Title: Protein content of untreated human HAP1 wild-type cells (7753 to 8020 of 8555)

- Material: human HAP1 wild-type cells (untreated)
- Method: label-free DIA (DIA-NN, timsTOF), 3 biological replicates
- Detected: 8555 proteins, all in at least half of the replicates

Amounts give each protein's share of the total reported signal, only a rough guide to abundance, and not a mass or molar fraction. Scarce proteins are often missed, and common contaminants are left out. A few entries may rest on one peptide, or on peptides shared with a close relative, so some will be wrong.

gene	protein id	amount (ppm)
THBS1	P07996	8.8
ODC1	P11926	8.8
ZNF845	Q96IR2	8.7
MT1X	P80297	8.7
SLC67A1	Q96BI1	8.7
UMAD1	C9J7I0	8.7
TRHDE	Q9UKU6	8.7
TNFAIP8L1	Q8WVP5	8.7
CHST3	Q7LGC8	8.7
SLC27A6	Q9Y2P4	8.7
MAGEF1	Q9HAY2	8.7
ADCY7	P51828	8.7
CLEC2B	Q92478	8.7
SNAPC5	O75971	8.7
UBE2Q2	Q8WVN8	8.7
TP53INP2	Q8IXH6	8.7
UBE2E3	Q969T4	8.7
ALDH1A3	P47895	8.6
CDH1	P12830	8.6
EIF5A2	Q9GZV4	8.6
ZBTB24	O43167	8.6
CEBPG	P53567	8.6
DPF1	Q92782	8.6
VEZF1	Q14119	8.6
RNF8	O76064	8.6
TGIF1	Q15583	8.6
MED21	Q13503	8.6
SLC7A11	Q9UPY5	8.5
DUS4L	O95620	8.5
CIBAR1	A1XBS5	8.5
CRTC1	Q6UUV9	8.5
CNTROB	Q8N137	8.5
ATF2	P15336	8.5
SUMF1	Q8NBK3	8.5
DCLK2	Q8N568	8.5
CCDC85B	Q15834	8.5
JMJD7	P0C870	8.5
FAM110B	Q8TC76	8.5
TSPAN15	O95858	8.5
TRIM16	O95361	8.4
CCDC28A	Q8IWP9	8.4
LYSMD3	Q7Z3D4	8.4
RIMKLA	Q8IXN7	8.4
IRF2	P14316	8.4
TRAF4	Q9BUZ4	8.4
MAML1	Q92585	8.4
PSMB10	P40306	8.4
JARID2	Q92833	8.4
MIER3	Q7Z3K6	8.4
DXO	O77932	8.4
PPM1D	O15297	8.4
EFNA3	P52797	8.4
PCNX3	Q9H6A9	8.3
NBEA	Q8NFP9	8.3
ARHGAP31	Q2M1Z3	8.3
SIX5	Q8N196	8.3
MIGA1	Q8NAN2	8.3
PABIR1	Q96E09	8.3
IRF5	Q13568	8.3
STON2	Q8WXE9	8.3
PCGF2	P35227	8.3
THAP10	Q9P2Z0	8.3
ZNF358	Q9NW07	8.3
C16orf87	Q6PH81	8.3
CASKIN1	Q8WXD9	8.3
MCC	P23508	8.3
ZCCHC7	Q8N3Z6	8.2
YBX2	Q9Y2T7	8.2
FBXW2	Q9UKT8	8.2
STEAP1	Q9UHE8	8.2
PCDHB13	Q9Y5F0	8.2
PYGO2	Q9BRQ0	8.2
PTPDC1	A2A3K4	8.2
KPNA5	O15131	8.2
DAPK1	P53355	8.2
ADGRA3	Q8IWK6	8.2
JRK	O75564	8.2
ETAA1	Q9NY74	8.1
LMBRD1	Q9NUN5	8.1
ARSK	Q6UWY0	8.1
DIXDC1	Q155Q3	8.1
SMIM19	Q96E16	8.1
FZD6	O60353	8.1
ZMYND19	Q96E35	8.1
ZNF770	Q6IQ21	8.1
RNASEL	Q05823	8.1
NYNRIN	Q9P2P1	8.1
OTUD3	Q5T2D3	8.1
RBM18	Q96H35	8.1
DOLPP1	Q86YN1	8.1
SIX1	Q15475	8.1
CCNYL1	Q8N7R7	8.1
RFFL	Q8WZ73	8.1
TAF10	Q12962	8
PLEKHG4B	Q96PX9	8
DGCR2	P98153	8
ZUP1	Q96AP4	8
SLC5A3	P53794	8
BCDIN3D	Q7Z5W3	8
ZNF710	Q8N1W2	8
LRIF1	Q5T3J3	8
PXYLP1	Q8TE99	8
TXNIP	Q9H3M7	8
MCOLN1	Q9GZU1	8
PLEKHJ1	Q9NW61	8
POC1B	Q8TC44	7.9
TCEA2	Q15560	7.9
CMTM6	Q9NX76	7.9
EGFL7	Q9UHF1	7.9
CNTRL	Q7Z7A1	7.9
ELOVL7	A1L3X0	7.9
GON7	Q9BXV9	7.9
ZFYVE27	Q5T4F4	7.9
ATP2B2	Q01814	7.9
BRSK1	Q8TDC3	7.9
HMGXB4	Q9UGU5	7.9
BBS4	Q96RK4	7.9
C3	P01024	7.9
WWC1	Q8IX03	7.8
ARHGAP39	Q9C0H5	7.8
SEMA4D	Q92854	7.8
SLC9A7	Q96T83	7.8
MMP17	Q9ULZ9	7.8
SLC35E2B	P0CK96	7.8
CABLES2	Q9BTV7	7.8
TFCP2L1	Q9NZI6	7.8
PRKD3	O94806	7.8
CDKN1C	P49918	7.8
STAMBPL1	Q96FJ0	7.8
RUNX1	Q01196	7.8
GZF1	Q9H116	7.8
PIAS3	Q9Y6X2	7.8
CDIN1	Q9Y2V0	7.7
ZDHHC2	Q9UIJ5	7.7
TAB3	Q8N5C8	7.7
TGIF2	Q9GZN2	7.7
NFKBIE	O00221	7.7
ST3GAL2	Q16842	7.7
SH3RF1	Q7Z6J0	7.7
HOOK1	Q9UJC3	7.7
ING1	Q9UK53	7.7
WWP1	Q9H0M0	7.7
GREB1L	Q9C091	7.7
WHAMM	Q8TF30	7.7
LRRC58	Q96CX6	7.7
TMEM222	Q9H0R3	7.7
MTG2	Q9H4K7	7.7
MAPK8IP3	Q9UPT6	7.7
RAB22A	Q9UL26	7.7
ZNF263	O14978	7.6
FOXO1	Q12778	7.6
KCTD21	Q4G0X4	7.6
BMPR2	Q13873	7.6
DCUN1D3	Q8IWE4	7.6
SLC30A3	Q99726	7.6
SOBP	A7XYQ1	7.6
ADIPOR1	Q96A54	7.6
ESAM	Q96AP7	7.6
ZFP90	Q8TF47	7.6
SOCS6	O14544	7.5
YIPF1	Q9Y548	7.5
QSOX1	O00391	7.5
BST1	Q10588	7.5
MKRN1	Q9UHC7	7.5
PCGF3	Q3KNV8	7.5
ZBTB9	Q96C00	7.5
MAPK11	Q15759	7.5
TMOD1	P28289	7.5
TEDC2	Q7L2K0	7.5
ZCCHC14	Q8WYQ9	7.5
RAB5IF	Q9BUV8	7.5
SHROOM3	Q8TF72	7.5
ADAMTS2	O95450	7.4
ZDHHC12	Q96GR4	7.4
PPP1R13B	Q96KQ4	7.4
TMEM200A	Q86VY9	7.4
OGFRL1	Q5TC84	7.4
SS18L2	Q9UHA2	7.4
BEND7	Q8N7W2	7.4
ERVK-9	P63128	7.4
F13A1	P00488	7.4
GATA2	P23769	7.4
RNF4	P78317	7.4
ACTR3B	Q9P1U1	7.4
RASSF5	Q8WWW0	7.4
ITPKB	P27987	7.4
AP5S1	Q9NUS5	7.3
KIAA1958	Q8N8K9	7.3
P2RX4	Q99571	7.3
MAP3K6	O95382	7.3
ZNF587	Q96SQ5	7.3
TOR2A	Q5JU69	7.3
PKIG	Q9Y2B9	7.3
CEP72	Q9P209	7.2
AREL1	O15033	7.2
SWSAP1	Q6NVH7	7.2
CLCN6	P51797	7.2
BMPR1A	P36894	7.2
XKR8	Q9H6D3	7.2
SOX21	Q9Y651	7.2
ESCO1	Q5FWF5	7.2
BEND4	Q6ZU67	7.2
NIPA2	Q8N8Q9	7.2
STX1B	P61266	7.2
ELFN1	P0C7U0	7.2
FAM171A1	Q5VUB5	7.2
LIX1L	Q8IVB5	7.2
ABCD4	O14678	7.2
SREBF1	P36956	7.1
TIMP1	P01033	7.1
TMEM175	Q9BSA9	7.1
INA	Q16352	7.1
MGAT5	Q09328	7.1
CYP4V2	Q6ZWL3	7.1
ANKRD13C	Q8N6S4	7.1
SLC25A35	Q3KQZ1	7.1
MIGA2	Q7L4E1	7.1
DEPDC1B	Q8WUY9	7.1
DEF8	Q6ZN54	7.1
EFS	O43281	7.1
HMGXB3	Q12766	7.1
VTI1A	Q96AJ9	7.1
LMO3	Q8TAP4	7
TRAK2	O60296	7
MLLT6	P55198	7
HMX3	A6NHT5	7
C2CD2L	O14523	7
ITPRIP	Q8IWB1	7
DBNDD1	Q9H9R9	7
DMTF1	Q9Y222	7
C5orf34	Q96MH7	7
ZC3H3	Q8IXZ2	7
CXCL16	Q9H2A7	7
LOX	P28300	7
TRIM54	Q9BYV2	7
MINDY1	Q8N5J2	6.9
KLF16	Q9BXK1	6.9
SNAPC4	Q5SXM2	6.9
SPIN2B	Q9BPZ2	6.9
CA13	Q8N1Q1	6.9
SPATA33	Q96N06	6.9
LIFR	P42702	6.9
SCMH1	Q96GD3	6.9
NR5A2	O00482	6.9
NGEF	Q8N5V2	6.9
CEP83	Q9Y592	6.9
RNF187	Q5TA31	6.9
RHBDF2	Q6PJF5	6.9
ZBTB1	Q9Y2K1	6.9
GID4	Q8IVV7	6.9
CYB561	P49447	6.8
SLC2A8	Q9NY64	6.8
SORBS1	Q9BX66	6.8
ZBED5	Q49AG3	6.8
NEK2	P51955	6.8
RGPD8	O14715	6.8
FAM199X	Q6PEV8	6.8
WT1	P19544	6.8
KLHL42	Q9P2K6	6.8
ELK1	P19419	6.8
FRMD6	Q96NE9	6.8
ANKIB1	Q9P2G1	6.8
FAM53C	Q9NYF3	6.8
RPUSD4	Q96CM3	6.8
TCF19	Q9Y242	6.8
TNK2	Q07912	6.7
KCTD18	Q6PI47	6.7
KLHL8	Q9P2G9	6.7